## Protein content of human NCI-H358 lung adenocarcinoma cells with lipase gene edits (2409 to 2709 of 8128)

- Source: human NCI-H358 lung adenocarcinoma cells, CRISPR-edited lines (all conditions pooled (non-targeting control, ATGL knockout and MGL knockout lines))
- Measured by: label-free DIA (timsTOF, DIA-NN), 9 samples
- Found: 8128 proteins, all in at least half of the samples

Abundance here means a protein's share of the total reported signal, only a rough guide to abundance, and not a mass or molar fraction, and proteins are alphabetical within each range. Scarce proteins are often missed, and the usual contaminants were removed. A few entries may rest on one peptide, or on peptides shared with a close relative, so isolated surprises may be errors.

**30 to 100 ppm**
Gene,Accession,Name
ACAA1,P09110,"3-ketoacyl-CoA thiolase, peroxisomal"
ACAD9,Q9H845,"Complex I assembly factor ACAD9, mitochondrial"
ACSL1,P33121,Long-chain-fatty-acid--CoA ligase 1
ADGRE5,P48960,Adhesion G protein-coupled receptor E5
ADPRS,Q9NX46,ADP-ribosylhydrolase ARH3
AKAP1,Q92667,"A-kinase anchor protein 1, mitochondrial"
ALG2,Q9H553,"Alpha-1,3/1,6-mannosyltransferase ALG2"
ANAPC4,Q9UJX5,Anaphase-promoting complex subunit 4
AP3D1,O14617,AP-3 complex subunit delta-1
AP3M1,Q9Y2T2,AP-3 complex subunit mu-1
AQR,O60306,RNA helicase aquarius
ARF5,P84085,ADP-ribosylation factor 5
ARHGAP17,Q68EM7,Rho GTPase-activating protein 17
ARL6IP4,Q66PJ3,ADP-ribosylation factor-like protein 6-interacting protein 4
ARMC10,Q8N2F6,Armadillo repeat-containing protein 10
ATAD3B,Q5T9A4,ATPase family AAA domain-containing protein 3B
ATP6V1B2,P21281,"V-type proton ATPase subunit B, brain isoform"
ATP6V1C1,P21283,V-type proton ATPase subunit C 1
ATXN7L3B,Q96GX2,Ataxin-7-like protein 3B
BAG1,Q99933,BAG family molecular chaperone regulator 1
BCL2L13,Q9BXK5,Bcl-2-like protein 13
BNIP1,Q12981,Vesicle transport protein SEC20
BST2,Q10589,Bone marrow stromal antigen 2
C17orf75,Q9HAS0,Protein Njmu-R1
C9orf78,Q9NZ63,Splicing factor C9orf78
CASP7,P55210,Caspase-7
CBX1,P83916,Chromobox protein homolog 1
CCDC22,O60826,Coiled-coil domain-containing protein 22
CDK5RAP3,Q96JB5,CDK5 regulatory subunit-associated protein 3
CEBPZ,Q03701,CCAAT/enhancer-binding protein zeta
CERS2,Q96G23,Ceramide synthase 2
CGN,Q9P2M7,Cingulin
CHD1,O14646,Chromodomain-helicase-DNA-binding protein 1
CHMP5,Q9NZZ3,Charged multivesicular body protein 5
CHMP7,Q8WUX9,Charged multivesicular body protein 7
CIAO2A,Q9H5X1,Cytosolic iron-sulfur assembly component 2A
CLINT1,Q14677,Clathrin interactor 1
CLP1,Q92989,Polyribonucleotide 5'-hydroxyl-kinase Clp1
CNOT6,Q9ULM6,CCR4-NOT transcription complex subunit 6
COA3,Q9Y2R0,"Cytochrome c oxidase assembly factor 3 homolog, mitochondrial"
COPS5,Q92905,COP9 signalosome complex subunit 5
COPS7B,Q9H9Q2,COP9 signalosome complex subunit 7b
CPT2,P23786,"Carnitine O-palmitoyltransferase 2, mitochondrial"
CRK,P46108,Adapter molecule crk
CST3,P01034,Cystatin-C
CUL5,Q93034,Cullin-5
CUX1,P39880,Homeobox protein cut-like 1
CWC15,Q9P013,Spliceosome-associated protein CWC15 homolog
DBT,P11182,"Lipoamide acyltransferase component of branched-chain alpha-keto acid dehydrogenase complex, mitochondrial"
DCTN3,O75935,Dynactin subunit 3
DIS3L2,Q8IYB7,DIS3-like exonuclease 2
DNAJC19,Q96DA6,Mitochondrial import inner membrane translocase subunit TIM14
DNAJC9,Q8WXX5,DnaJ homolog subfamily C member 9
E2F4,Q16254,Transcription factor E2F4
ECE1,P42892,Endothelin-converting enzyme 1
EED,O75530,Polycomb protein EED
EHMT2,Q96KQ7,Histone-lysine N-methyltransferase EHMT2
EIF2B4,Q9UI10,Translation initiation factor eIF2B subunit delta
ELMO3,Q96BJ8,Engulfment and cell motility protein 3
ELOVL5,Q9NYP7,Very long chain fatty acid elongase 5
EMC1,Q8N766,ER membrane protein complex subunit 1
EMC3,Q9P0I2,ER membrane protein complex subunit 3
EMC4,Q5J8M3,ER membrane protein complex subunit 4
ENDOD1,O94919,Endonuclease domain-containing 1 protein
EPS15L1,Q9UBC2,Epidermal growth factor receptor substrate 15-like 1
EXOC6B,Q9Y2D4,Exocyst complex component 6B
FAM91A1,Q658Y4,Protein FAM91A1
FASTKD2,Q9NYY8,"FAST kinase domain-containing protein 2, mitochondrial"
FBXO7,Q9Y3I1,F-box only protein 7
FDXR,P22570,"NADPH:adrenodoxin oxidoreductase, mitochondrial"
FHOD1,Q9Y613,FH1/FH2 domain-containing protein 1
FLOT2,Q14254,Flotillin-2
FN3KRP,Q9HA64,Ketosamine-3-kinase
FOXP1,Q9H334,Forkhead box protein P1
GADD45GIP1,Q8TAE8,Large ribosomal subunit protein mL64
GAK,O14976,Cyclin-G-associated kinase
GALNT2,Q10471,Polypeptide N-acetylgalactosaminyltransferase 2
GALNT7,Q86SF2,N-acetylgalactosaminyltransferase 7
GLB1,P16278,Beta-galactosidase
GLRX,P35754,Glutaredoxin-1
GNAQ,P50148,Guanine nucleotide-binding protein G(q) subunit alpha
GNS,P15586,N-acetylglucosamine-6-sulfatase
GPRC5A,Q8NFJ5,Retinoic acid-induced protein 3
GRHPR,Q9UBQ7,Glyoxylate reductase/hydroxypyruvate reductase
GSTK1,Q9Y2Q3,Glutathione S-transferase kappa 1
GTSF1,Q8WW33,Gametocyte-specific factor 1
GYG1,P46976,Glycogenin-1
HDGFL2,Q7Z4V5,Hepatoma-derived growth factor-related protein 2
HDHD2,Q9H0R4,Haloacid dehalogenase-like hydrolase domain-containing protein 2
HEATR6,Q6AI08,HEAT repeat-containing protein 6
HEBP2,Q9Y5Z4,Heme-binding protein 2
HIBADH,P31937,"3-hydroxyisobutyrate dehydrogenase, mitochondrial"
HMCES,Q96FZ2,Abasic site processing protein HMCES
HSDL2,Q6YN16,Hydroxysteroid dehydrogenase-like protein 2
ICMT,O60725,Protein-S-isoprenylcysteine O-methyltransferase
ISOC2,Q96AB3,Isochorismatase domain-containing protein 2
IST1,P53990,IST1 homolog
ITGAV,P06756,Integrin alpha-V
ITGB5,P18084,Integrin beta-5
KDM5C,P41229,Lysine-specific demethylase 5C
KHDRBS3,O75525,"KH domain-containing, RNA-binding, signal transduction-associated protein 3"
KIF11,P52732,Kinesin-like protein KIF11
LAMB3,Q13751,Laminin subunit beta-3
LCLAT1,Q6UWP7,Lysocardiolipin acyltransferase 1
LNPK,Q9C0E8,Endoplasmic reticulum junction formation protein lunapark
LRATD2,Q96KN1,Protein LRATD2
LRRC57,Q8N9N7,Leucine-rich repeat-containing protein 57
LRWD1,Q9UFC0,Leucine-rich repeat and WD repeat-containing protein 1
LSM12,Q3MHD2,Protein LSM12
LUC7L,Q9NQ29,Putative RNA-binding protein Luc7-like 1
LZTFL1,Q9NQ48,Leucine zipper transcription factor-like protein 1
MAEL,Q96JY0,Protein maelstrom homolog
MAN2A1,Q16706,Alpha-mannosidase 2
MAP2K3,P46734,Dual specificity mitogen-activated protein kinase kinase 3
MARK2,Q7KZI7,Serine/threonine-protein kinase MARK2
MCAT,Q8IVS2,"Malonyl-CoA-acyl carrier protein transacylase, mitochondrial"
MCU,Q8NE86,"Calcium uniporter protein, mitochondrial"
MDN1,Q9NU22,Midasin
MEA1,Q16626,Male-enhanced antigen 1
MFAP1,P55081,Microfibrillar-associated protein 1
MMAB,Q96EY8,Corrinoid adenosyltransferase MMAB
MON2,Q7Z3U7,Protein MON2 homolog
MOXD1,Q6UVY6,DBH-like monooxygenase protein 1
MPHOSPH10,O00566,U3 small nucleolar ribonucleoprotein protein MPP10
MRPL3,P09001,Large ribosomal subunit protein uL3m
MRPL55,Q7Z7F7,Large ribosomal subunit protein mL55
MRPL58,Q14197,Large ribosomal subunit protein mL62
MRPS11,P82912,Small ribosomal subunit protein uS11m
MRPS15,P82914,Small ribosomal subunit protein uS15m
MRPS26,Q9BYN8,Small ribosomal subunit protein mS26
MRPS31,Q92665,Small ribosomal subunit protein mS31
MRPS9,P82933,Small ribosomal subunit protein uS9m
MSH3,P20585,DNA mismatch repair protein Msh3
MTCH1,Q9NZJ7,Mitochondrial carrier homolog 1
MTHFS,P49914,5-formyltetrahydrofolate cyclo-ligase
MVD,P53602,Diphosphomevalonate decarboxylase
MYO1D,O94832,Unconventional myosin-Id
NAA10,P41227,N-alpha-acetyltransferase 10
NACC1,Q96RE7,Nucleus accumbens-associated protein 1
NCOA5,Q9HCD5,Nuclear receptor coactivator 5
NDUFA11,Q86Y39,NADH dehydrogenase [ubiquinone] 1 alpha subcomplex subunit 11
NDUFA9,Q16795,"NADH dehydrogenase [ubiquinone] 1 alpha subcomplex subunit 9, mitochondrial"
NDUFAF3,Q9BU61,NADH dehydrogenase [ubiquinone] 1 alpha subcomplex assembly factor 3
NDUFB1,O75438,NADH dehydrogenase [ubiquinone] 1 beta subcomplex subunit 1
NDUFB9,Q9Y6M9,NADH dehydrogenase [ubiquinone] 1 beta subcomplex subunit 9
NECAP2,Q9NVZ3,Adaptin ear-binding coat-associated protein 2
NELFE,P18615,Negative elongation factor E
NFU1,Q9UMS0,"NFU1 iron-sulfur cluster scaffold homolog, mitochondrial"
NHERF2,Q15599,Na(+)/H(+) exchange regulatory cofactor NHE-RF2
NIPSNAP2,O75323,Protein NipSnap homolog 2
NKRF,O15226,NF-kappa-B-repressing factor
NOL11,Q9H8H0,Nucleolar protein 11
NOL3,O60936,Nucleolar protein 3
NOL9,Q5SY16,Polynucleotide 5'-hydroxyl-kinase NOL9
NOP14,P78316,Nucleolar protein 14
NRP1,O14786,Neuropilin-1
NSUN4,Q96CB9,5-cytosine rRNA methyltransferase NSUN4
NT5DC2,Q9H857,5'-nucleotidase domain-containing protein 2
NUDT9,Q9BW91,"ADP-ribose pyrophosphatase, mitochondrial"
NUP35,Q8NFH5,Nucleoporin NUP35
NUSAP1,Q9BXS6,Nucleolar and spindle-associated protein 1
PACSIN3,Q9UKS6,Protein kinase C and casein kinase substrate in neurons protein 3
PADI2,Q9Y2J8,Protein-arginine deiminase type-2
PAK4,O96013,Serine/threonine-protein kinase PAK 4
PARP2,Q9UGN5,Poly [ADP-ribose] polymerase 2
PDCL3,Q9H2J4,Phosducin-like protein 3
PDE12,Q6L8Q7,"2',5'-phosphodiesterase 12"
PDS5A,Q29RF7,Sister chromatid cohesion protein PDS5 homolog A
PEX14,O75381,Peroxisomal membrane protein PEX14
PHLDA2,Q53GA4,Pleckstrin homology-like domain family A member 2
PHPT1,Q9NRX4,14 kDa phosphohistidine phosphatase
PHYKPL,Q8IUZ5,5-phosphohydroxy-L-lysine phospho-lyase
PIGK,Q92643,GPI-anchor transamidase
PIGT,Q969N2,GPI-anchor transamidase component PIGT
PIP4K2C,Q8TBX8,Phosphatidylinositol 5-phosphate 4-kinase type-2 gamma
PLCB3,Q01970,"1-phosphatidylinositol 4,5-bisphosphate phosphodiesterase beta-3"
PLEKHA5,Q9HAU0,Pleckstrin homology domain-containing family A member 5
PLOD1,Q02809,"Procollagen-lysine,2-oxoglutarate 5-dioxygenase 1"
PNO1,Q9NRX1,RNA-binding protein PNO1
POFUT1,Q9H488,GDP-fucose protein O-fucosyltransferase 1
POLD2,P49005,DNA polymerase delta subunit 2
POLE4,Q9NR33,DNA polymerase epsilon subunit 4
POLR1A,O95602,DNA-directed RNA polymerase I subunit RPA1
POLR2E,P19388,"DNA-directed RNA polymerases I, II, and III subunit RPABC1"
PPIC,P45877,Peptidyl-prolyl cis-trans isomerase C
PPIF,P30405,"Peptidyl-prolyl cis-trans isomerase F, mitochondrial"
PPM1B,O75688,Protein phosphatase 1B
PPP1CC,P36873,Serine/threonine-protein phosphatase PP1-gamma catalytic subunit
PPP1R10,Q96QC0,Serine/threonine-protein phosphatase 1 regulatory subunit 10
PPP4R3A,Q6IN85,Serine/threonine-protein phosphatase 4 regulatory subunit 3A
PPP6R3,Q5H9R7,Serine/threonine-protein phosphatase 6 regulatory subunit 3
PRAMEF27/PRAMEF6,A3QJZ7,PRAME family member 27
PRPF31,Q8WWY3,U4/U6 small nuclear ribonucleoprotein Prp31
PRRC2B,Q5JSZ5,Protein PRRC2B
PSMD10,O75832,26S proteasome non-ATPase regulatory subunit 10
PSMG2,Q969U7,Proteasome assembly chaperone 2
PTBP2,Q9UKA9,Polypyrimidine tract-binding protein 2
PTPN11,Q06124,Tyrosine-protein phosphatase non-receptor type 11
PTPN2,P17706,Tyrosine-protein phosphatase non-receptor type 2
PTRHD1,Q6GMV3,Putative peptidyl-tRNA hydrolase PTRHD1
PYM1,Q9BRP8,Partner of Y14 and mago
RAB10,P61026,Ras-related protein Rab-10
RAB27B,O00194,Ras-related protein Rab-27B
RAB3GAP2,Q9H2M9,Rab3 GTPase-activating protein non-catalytic subunit
RAD18,Q9NS91,E3 ubiquitin-protein ligase RAD18
RAD50,Q92878,DNA repair protein RAD50
RAE1,P78406,mRNA export factor RAE1
RANBP3,Q9H6Z4,Ran-binding protein 3
RAVER1,Q8IY67,Ribonucleoprotein PTB-binding 1
RBM17,Q96I25,Splicing factor 45
RBM22,Q9NW64,Pre-mRNA-splicing factor RBM22
RBM28,Q9NW13,RNA-binding protein 28
RBM42,Q9BTD8,RNA-binding protein 42
RBMS1,P29558,"RNA-binding motif, single-stranded-interacting protein 1"
RCN3,Q96D15,Reticulocalbin-3
RHOT1,Q8IXI2,Mitochondrial Rho GTPase 1
RHOT2,Q8IXI1,Mitochondrial Rho GTPase 2
RING1,Q06587,E3 ubiquitin-protein ligase RING1
RMDN3,Q96TC7,Regulator of microtubule dynamics protein 3
RNASEH2A,O75792,Ribonuclease H2 subunit A
RNF114,Q9Y508,E3 ubiquitin-protein ligase RNF114
RP2,O75695,Protein XRP2
RPF2,Q9H7B2,Ribosome production factor 2 homolog
RPP30,P78346,Ribonuclease P protein subunit p30
RRAGA,Q7L523,Ras-related GTP-binding protein A
RUFY1,Q96T51,RUN and FYVE domain-containing protein 1
SAMD9,Q5K651,Sterile alpha motif domain-containing protein 9
SCO1,O75880,"Protein SCO1 homolog, mitochondrial"
SDAD1,Q9NVU7,Protein SDA1 homolog
SDF4,Q9BRK5,45 kDa calcium-binding protein
SDSL,Q96GA7,Serine dehydratase-like
SELENOH,Q8IZQ5,Selenoprotein H
SEPTIN8,Q92599,Septin-8
SGSH,P51688,N-sulphoglucosamine sulphohydrolase
SIN3A,Q96ST3,Paired amphipathic helix protein Sin3a
SKIC8,Q9GZS3,Superkiller complex protein 8
SLC35A4,L0R6Q1,SLC35A4 upstream open reading frame protein
SLC39A4,Q6P5W5,Zinc transporter ZIP4
SLK,Q9H2G2,STE20-like serine/threonine-protein kinase
SMARCC2,Q8TAQ2,SWI/SNF complex subunit SMARCC2
SMIM20,Q8N5G0,Small integral membrane protein 20
SMN1,Q16637,Survival motor neuron protein
SNRPB2,P08579,U2 small nuclear ribonucleoprotein B''
SNX12,Q9UMY4,Sorting nexin-12
SORBS3,O60504,Vinexin
SPAG9,O60271,C-Jun-amino-terminal kinase-interacting protein 4
SPC24,Q8NBT2,Kinetochore protein Spc24
SPR,P35270,Sepiapterin reductase
SQSTM1,Q13501,Sequestosome-1
SRBD1,Q8N5C6,S1 RNA-binding domain-containing protein 1
SSU72,Q9NP77,RNA polymerase II subunit A C-terminal domain phosphatase SSU72
STX4,Q12846,Syntaxin-4
STX7,O15400,Syntaxin-7
STXBP2,Q15833,Syntaxin-binding protein 2
TERF2IP,Q9NYB0,Telomeric repeat-binding factor 2-interacting protein 1
TEX10,Q9NXF1,Testis-expressed protein 10
TIMM8B,Q9Y5J9,Mitochondrial import inner membrane translocase subunit Tim8 B
TIMM9,Q9Y5J7,Mitochondrial import inner membrane translocase subunit Tim9
TLE3,Q04726,Transducin-like enhancer protein 3
TM9SF4,Q92544,Transmembrane 9 superfamily member 4
TMED1,Q13445,Transmembrane emp24 domain-containing protein 1
TMED4,Q7Z7H5,Transmembrane emp24 domain-containing protein 4
TMEM11,P17152,"Transmembrane protein 11, mitochondrial"
TMEM230,Q96A57,Transmembrane protein 230
TNS3,Q68CZ2,Tensin-3
TPBG,Q13641,Trophoblast glycoprotein
TPD52L1,Q16890,Tumor protein D53
TPM1,P09493,Tropomyosin alpha-1 chain
TRAPPC1,Q9Y5R8,Trafficking protein particle complex subunit 1
TRIM33,Q9UPN9,E3 ubiquitin-protein ligase TRIM33
TRIM47,Q96LD4,E3 ubiquitin-protein ligase TRIM47
TRIR,Q9BQ61,Telomerase RNA component interacting RNase
TRMT6,Q9UJA5,tRNA (adenine(58)-N(1))-methyltransferase non-catalytic subunit TRM6
TSPO,P30536,Translocator protein
TTC9C,Q8N5M4,Tetratricopeptide repeat protein 9C
TUBB4A,P04350,Tubulin beta-4A chain
TXLNA,P40222,Alpha-taxilin
TXLNG,Q9NUQ3,Gamma-taxilin
UBE2G2,P60604,Ubiquitin-conjugating enzyme E2 G2
UBLCP1,Q8WVY7,Ubiquitin-like domain-containing CTD phosphatase 1
UBQLN2,Q9UHD9,Ubiquilin-2
UBQLN4,Q9NRR5,Ubiquilin-4
UBR5,O95071,E3 ubiquitin-protein ligase UBR5
UBR7,Q8N806,Putative E3 ubiquitin-protein ligase UBR7
UBXN7,O94888,UBX domain-containing protein 7
UHRF1,Q96T88,E3 ubiquitin-protein ligase UHRF1
UQCC2,Q9BRT2,Ubiquinol-cytochrome c reductase complex assembly factor 2
UQCRQ,O14949,Cytochrome b-c1 complex subunit 8
UTP15,Q8TED0,U3 small nucleolar RNA-associated protein 15 homolog
VAV2,P52735,Guanine nucleotide exchange factor VAV2
VMP1,Q96GC9,Vacuole membrane protein 1
VPS25,Q9BRG1,Vacuolar protein-sorting-associated protein 25
VPS45,Q9NRW7,Vacuolar protein sorting-associated protein 45
WASF2,Q9Y6W5,Actin-binding protein WASF2
WBP11,Q9Y2W2,WW domain-binding protein 11
WBP2,Q969T9,WW domain-binding protein 2
WDR4,P57081,tRNA (guanine-N(7)-)-methyltransferase non-catalytic subunit WDR4
WRNIP1,Q96S55,ATPase WRNIP1
ZC3H11A,O75152,Zinc finger CCCH domain-containing protein 11A
ZC3H14,Q6PJT7,Zinc finger CCCH domain-containing protein 14
ZFYVE19,Q96K21,Abscission/NoCut checkpoint regulator